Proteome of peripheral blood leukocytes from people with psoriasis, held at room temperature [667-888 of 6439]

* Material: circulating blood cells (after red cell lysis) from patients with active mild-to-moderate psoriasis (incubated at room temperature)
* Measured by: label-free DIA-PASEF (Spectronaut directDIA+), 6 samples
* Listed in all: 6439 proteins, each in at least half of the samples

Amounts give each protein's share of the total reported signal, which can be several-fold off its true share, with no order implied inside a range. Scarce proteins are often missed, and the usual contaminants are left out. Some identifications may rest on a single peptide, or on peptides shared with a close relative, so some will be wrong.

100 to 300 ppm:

| Gene | Protein |
| --- | --- |
| ABHD14B | Putative protein-lysine deacylase ABHD14B |
| ACP1 | Low molecular weight phosphotyrosine protein phosphatase |
| ACP2 | Lysosomal acid phosphatase |
| ADAM10 | Disintegrin and metalloproteinase domain-containing protein 10 |
| ADISSP | Adipose-secreted signaling protein |
| ADK | Adenosine kinase |
| ADSL | Adenylosuccinate lyase |
| AKR1A1 | Aldo-keto reductase family 1 member A1 |
| ALAD | Delta-aminolevulinic acid dehydratase |
| ALDH16A1 | Aldehyde dehydrogenase family 16 member A1 |
| ALDH2 | Aldehyde dehydrogenase, mitochondrial |
| ALOX15 | Polyunsaturated fatty acid lipoxygenase ALOX15 |
| ANPEP | Aminopeptidase N |
| ANXA7 | Annexin A7 |
| AP1B1 | AP-1 complex subunit beta-1 |
| AP1G1 | AP-1 complex subunit gamma-1 |
| APEH | Acylamino-acid-releasing enzyme |
| APOBR | Apolipoprotein B receptor |
| ARAP1 | Arf-GAP with Rho-GAP domain, ANK repeat and PH domain-containing protein 1 |
| ARF4 | ADP-ribosylation factor 4 |
| ARHGAP9 | Rho GTPase-activating protein 9 |
| ARL6IP5 | PRA1 family protein 3 |
| ATIC | Bifunctional purine biosynthesis protein ATIC |
| ATL3 | Atlastin-3 |
| ATP1A1 | Sodium/potassium-transporting ATPase subunit alpha-1 |
| ATP5PO | ATP synthase peripheral stalk subunit OSCP, mitochondrial |
| ATP6V0D1 | V-type proton ATPase subunit d 1 |
| ATP6V1A | V-type proton ATPase catalytic subunit A |
| BAX | Apoptosis regulator BAX |
| BLMH | Bleomycin hydrolase |
| BLVRB | Flavin reductase (NADPH) |
| BPGM | Bisphosphoglycerate mutase |
| BSG | Basigin |
| BUB3 | Mitotic checkpoint protein BUB3 |
| C4B | Complement C4-B |
| CA4 | Carbonic anhydrase 4 |
| CACNA1G | Voltage-dependent T-type calcium channel subunit alpha-1G |
| CACYBP | Calcyclin-binding protein |
| CASP1 | Caspase-1 |
| CD14 | Monocyte differentiation antigen CD14 |
| CD55 | Complement decay-accelerating factor |
| CLTB | Clathrin light chain B |
| CNPY3 | Protein canopy homolog 3 |
| COPA | Coatomer subunit alpha |
| COPB1 | Coatomer subunit beta |
| CRLF3 | Cytokine receptor-like factor 3 |
| CSK | Tyrosine-protein kinase CSK |
| CSRP1 | Cysteine and glycine-rich protein 1 |
| CTBS | Di-N-acetylchitobiase |
| CTSA | Lysosomal protective protein |
| CUTA | Protein CutA |
| CYFIP2 | Cytoplasmic FMR1-interacting protein 2 |
| DAD1 | Dolichyl-diphosphooligosaccharide--protein glycosyltransferase subunit DAD1 |
| DCTN2 | Dynactin subunit 2 |
| DDX17 | Probable ATP-dependent RNA helicase DDX17 |
| DEF6 | Differentially expressed in FDCP 6 homolog |
| DEFA4 | Defensin alpha 4 |
| DHRS7 | Dehydrogenase/reductase SDR family member 7 |
| DLST | Dihydrolipoyllysine-residue succinyltransferase component of 2-oxoglutarate dehydrogenase complex, mitochondrial |
| DNAJC8 | DnaJ homolog subfamily C member 8 |
| DOCK8 | Dedicator of cytokinesis protein 8 |
| DYNC1H1 | Cytoplasmic dynein 1 heavy chain 1 |
| EDF1 | Endothelial differentiation-related factor 1 |
| EEF1B2 | Elongation factor 1-beta |
| EIF3L | Eukaryotic translation initiation factor 3 subunit L |
| EIF4A3 | Eukaryotic initiation factor 4A-III |
| ELAVL1 | ELAV-like protein 1 |
| ELMO1 | Engulfment and cell motility protein 1 |
| ELOC | Elongin-C |
| EPHX1 | Epoxide hydrolase 1 |
| ERP44 | Endoplasmic reticulum resident protein 44 |
| F13A1 | Coagulation factor XIII A chain |
| FAH | Fumarylacetoacetase |
| GLO1 | Lactoylglutathione lyase |
| GNAS | GNAS complex locus |
| GNB2 | G protein subunit beta 2 |
| GOT2 | Aspartate aminotransferase, mitochondrial |
| GP1BB | Platelet glycoprotein Ib beta chain |
| GRK2 | Beta-adrenergic receptor kinase 1 |
| GSTK1 | Glutathione S-transferase kappa 1 |
| GYS1 | Glycogen [starch] synthase, muscle |
| H1-3 | Histone H1.3 |
| HAGH | Hydroxyacylglutathione hydrolase, mitochondrial |
| HBG2 | Hemoglobin subunit gamma-2 |
| HBS1L | HBS1-like protein |
| HCFC1 | Host cell factor 1 |
| HMGB3 | High mobility group protein B3 |
| HMGN1 | Non-histone chromosomal protein HMG-14 |
| HNRNPAB | Heterogeneous nuclear ribonucleoprotein A/B |
| HNRNPD | Heterogeneous nuclear ribonucleoprotein D0 |
| HSPA6 | Heat shock 70 kDa protein 6 |
| ILK | Scaffold protein ILK |
| IMMT | MICOS complex subunit MIC60 |
| IMPDH | Inosine-5'-monophosphate dehydrogenase |
| IMPDH1 | Inosine-5'-monophosphate dehydrogenase 1 |
| ITGAL | Integrin alpha-L |
| KCNAB2 | Voltage-gated potassium channel subunit beta-2 |
| KHDRBS1 | KH domain-containing, RNA-binding, signal transduction-associated protein 1 |
| KIF5B | Kinesin-1 heavy chain |
| LAMTOR3 | Ragulator complex protein LAMTOR3 |
| LAMTOR4 | Ragulator complex protein LAMTOR4 |
| LPCAT2 | Lysophosphatidylcholine acyltransferase 2 |
| LRG1 | Leucine-rich alpha-2-glycoprotein |
| LSM8 | U6 snRNA-associated Sm-like protein LSm8 |
| MAN2B1 | Lysosomal alpha-mannosidase |
| MANF | Mesencephalic astrocyte-derived neurotrophic factor |
| MAP4 | Microtubule-associated protein 4 |
| MAPK3 | Mitogen-activated protein kinase 3 |
| MAPRE2 | Microtubule-associated protein RP/EB family member 2 |
| MAT2A | S-adenosylmethionine synthase isoform type-2 |
| MATR3 | Matrin-3 |
| MCTS1 | Malignant T-cell-amplified sequence 1 |
| MCU | Calcium uniporter protein, mitochondrial |
| MICAL1 | [F-actin]-monooxygenase MICAL1 |
| MMP25 | Matrix metalloproteinase-25 |
| MOB1B/MOB1A | MOB kinase activator 1B |
| MRE11 | Double-strand break repair protein MRE11 |
| MT-CO2 | Cytochrome c oxidase subunit 2 |
| MYADM | Myeloid-associated differentiation marker |
| MYO1G | Unconventional myosin-Ig |
| NADK | NAD kinase |
| NAP1L4 | Nucleosome assembly protein 1-like 4 |
| NGRN | Neugrin |
| NIBAN1 | Protein Niban 1 |
| NNT | NAD(P) transhydrogenase, mitochondrial |
| NOMO1 | BOS complex subunit NOMO1 |
| NSFL1C | NSFL1 cofactor p47 |
| OXSR1 | Serine/threonine-protein kinase OSR1 |
| PACSIN2 | Protein kinase C and casein kinase substrate in neurons protein 2 |
| PAFAH1B1 | Platelet-activating factor acetylhydrolase IB subunit beta |
| PAICS | Bifunctional phosphoribosylaminoimidazole carboxylase/phosphoribosylaminoimidazole succinocarboxamide synthetase |
| PAK1 | Serine/threonine-protein kinase PAK 1 |
| PARVG | Gamma-parvin |
| PDLIM7 | PDZ and LIM domain protein 7 |
| PFKL | ATP-dependent 6-phosphofructokinase, liver type |
| PKLR | Pyruvate kinase PKLR |
| PLCG2 | 1-phosphatidylinositol 4,5-bisphosphate phosphodiesterase gamma-2 |
| PPP1R7 | Protein phosphatase 1 regulatory subunit 7 |
| PPP3CA | Protein phosphatase 3 catalytic subunit alpha |
| PPP3CB | Serine/threonine-protein phosphatase 2B catalytic subunit beta isoform |
| PREX2/APEX2 | Phosphatidylinositol 3,4,5-trisphosphate-dependent Rac exchanger 2 protein |
| PRKAR1A | cAMP-dependent protein kinase type I-alpha regulatory subunit |
| PRKDC | DNA-dependent protein kinase catalytic subunit |
| PSMA4 | Proteasome subunit alpha type-4 |
| PSMB10 | Proteasome subunit beta type-10 |
| PSMB2 | Proteasome subunit beta type-2 |
| PSMC1 | 26S proteasome regulatory subunit 4 |
| PSMC2 | 26S proteasome regulatory subunit 7 |
| PSMD13 | 26S proteasome non-ATPase regulatory subunit 13 |
| PSMD4 | 26S proteasome non-ATPase regulatory subunit 4 |
| PSMD7 | 26S proteasome non-ATPase regulatory subunit 7 |
| PSMD9 | 26S proteasome non-ATPase regulatory subunit 9 |
| PSTPIP1 | Proline-serine-threonine phosphatase-interacting protein 1 |
| RAB11FIP1 | Rab11 family-interacting protein 1 |
| RAB14 | Ras-related protein Rab-14 |
| RAB3D | Ras-related protein Rab-3D |
| RAB6A | Ras-related protein Rab-6A |
| RAC3 | Ras-related C3 botulinum toxin substrate 3 |
| RAD23B | UV excision repair protein RAD23 homolog B |
| RALB | Ras-related protein Ral-B |
| RAP1A | Ras-related protein Rap-1A |
| RAP2A | Ras-related protein Rap-2a |
| RBM12 | RNA-binding protein 12 |
| RCSD1 | CapZ-interacting protein |
| RHAG | Ammonium transporter Rh type A |
| ROCK1 | Rho-associated protein kinase 1 |
| RPA1 | Replication protein A 70 kDa DNA-binding subunit |
| RPL12 | Large ribosomal subunit protein uL11 |
| RPL18 | Large ribosomal subunit protein eL18 |
| RPL29 | Large ribosomal subunit protein eL29 |
| RPS13 | Small ribosomal subunit protein uS15 |
| RPS16 | Small ribosomal subunit protein uS9 |
| RPS17 | Small ribosomal subunit protein eS17 |
| RPS23 | Small ribosomal subunit protein uS12 |
| RPS27 | Small ribosomal subunit protein eS27 |
| RPS9 | Small ribosomal subunit protein uS4 |
| RTCB | RNA-splicing ligase RtcB homolog |
| RUVBL1 | RuvB-like 1 |
| RUVBL2 | RuvB-like 2 |
| SACM1L | Phosphatidylinositol-3-phosphatase SAC1 |
| SAR1A | Small COPII coat GTPase SAR1A |
| SAR1B | Small COPII coat GTPase SAR1B |
| SASH3 | SAM and SH3 domain-containing protein 3 |
| SDCBP | Syntenin-1 |
| SDHA | Succinate dehydrogenase [ubiquinone] flavoprotein subunit, mitochondrial |
| SEC31A | Protein transport protein Sec31A |
| SEPTIN6 | Septin-6 |
| SH2D3C | SH2 domain-containing protein 3C |
| SIRPB1 | Signal-regulatory protein beta-1 isoform 3 |
| SLC25A3 | Solute carrier family 25 member 3 |
| SLC2A1 | Solute carrier family 2, facilitated glucose transporter member 1 |
| SLC35A4 | SLC35A4 upstream open reading frame protein |
| SLC44A2 | Choline transporter-like protein 2 |
| SMAP2 | Stromal membrane-associated protein 2 |
| SMC1A | Structural maintenance of chromosomes protein 1A |
| SNAP23 | Synaptosomal-associated protein 23 |
| SPARC | SPARC |
| SPN | Leukosialin |
| SRGN | Serglycin |
| SRSF4 | Serine/arginine-rich splicing factor 4 |
| STK26 | Serine/threonine-protein kinase 26 |
| STX3 | Syntaxin-3 |
| SUN2 | SUN domain-containing protein 2 |
| SYNCRIP | Heterogeneous nuclear ribonucleoprotein Q |
| TAF1 | Transcription initiation factor TFIID subunit 1 |
| TES | Testin |
| TMED10 | Transmembrane emp24 domain-containing protein 10 |
| TMSB10 | Thymosin beta-10 |
| TPM2 | Beta tropomyosin isoform |
| TPP2 | Tripeptidyl-peptidase 2 |
| TTC7B | Tetratricopeptide repeat protein 7B |
| TXNDC17 | Thioredoxin domain-containing protein 17 |
| TXNDC5 | Thioredoxin domain-containing protein 5 |
| TXNRD1 | Thioredoxin reductase 1, cytoplasmic |
| UBE2V1 | Ubiquitin-conjugating enzyme E2 variant 1 |
| UGGT1 | UDP-glucose:glycoprotein glucosyltransferase 1 |
| UQCRC1 | Cytochrome b-c1 complex subunit 1, mitochondrial |
| VDAC2 | Non-selective voltage-gated ion channel VDAC2 |
| VPS26A | Vacuolar protein sorting-associated protein 26A |
| VRK1 | Serine/threonine-protein kinase VRK1 |
| WASF2 | Actin-binding protein WASF2 |
| XPNPEP1 | Xaa-Pro aminopeptidase 1 |